syncrip – Heterogeneous nuclear ribonucleoprotein Q, Danio rerio

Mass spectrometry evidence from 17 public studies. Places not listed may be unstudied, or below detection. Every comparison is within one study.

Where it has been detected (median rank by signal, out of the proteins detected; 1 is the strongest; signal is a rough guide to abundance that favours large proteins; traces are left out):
- larva — #74 of 1300 (1 study)
- PAC2 cells — #240 of 6400 (1 study)
- atrium — #380 of 5300 (1 study)
- ventricle — #380 of 5000 (1 study)
- testis — #210 of 1100 (1 study)
- larval trunk — #490 of 5700 (1 study)
- endothelial cells — #310 of 2000 (1 study)
- embryo — #280 of 1500 (3 studies, 220 to 2100)
- eye — #290 of 1700 (2 studies, 270 to 320)
- gastrointestinal tract — #360 of 1700 (1 study)
- sperm — #610 of 4700 (1 study)
- liver — #680 of 5200 (1 study)
- heart — #470 of 1200 (1 study)
- telencephalon — #480 of 700 (1 study)
- tectum and habenula — #490 of 720 (1 study)

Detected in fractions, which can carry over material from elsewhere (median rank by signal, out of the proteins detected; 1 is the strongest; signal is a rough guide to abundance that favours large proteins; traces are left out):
- lens, cortex — #360 of 1600 (1 study)
- lens, nucleus — #390 of 1500 (1 study)